## SMAP2 (Small ArfGAP2), Sus scrofa [B2DCZ7]

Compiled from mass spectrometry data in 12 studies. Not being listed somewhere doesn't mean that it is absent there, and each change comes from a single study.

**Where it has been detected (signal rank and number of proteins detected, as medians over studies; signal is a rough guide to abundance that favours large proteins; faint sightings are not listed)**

cecum [#1000 of 3500 (1 study)]
proximal colon [#1300 of 3500 (1 study)]
pancreatic ductal organoids [#2100 of 8300 (1 study)]
distal colon [#1400 of 3200 (1 study)]
caudate nucleus [#2000 of 5100 (1 study)]
lung [#2000 of 4600 (1 study)]
lung [#2300 of 6100 (1 study)]
cerebral cortex [#2100 of 4600 (1 study)]
airway leukocytes [#1600 of 2400 (1 study)]
anterior pituitary cells [#2800 of 6400 (1 study)]
peripheral blood mononuclear cells [#2000 of 2800 (1 study)]
liver [#2900 of 5600 (1 study)]
pancreas [#3500 of 6500 (2 studies)]
pituitary gland [#4200 of 6400 (1 study)]